NP_001231091 sorbitol dehydrogenase, Sus scrofa

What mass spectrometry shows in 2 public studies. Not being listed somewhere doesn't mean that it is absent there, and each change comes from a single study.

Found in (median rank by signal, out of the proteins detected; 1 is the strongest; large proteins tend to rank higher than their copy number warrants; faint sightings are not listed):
* liver	#14 of 1500 (1 study)
* adenohypophysis	#1700 of 2600 (1 study)

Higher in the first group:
* GHR knockout vs wild type, in adenohypophysis of 6-month-old pigs: 2× (n=4)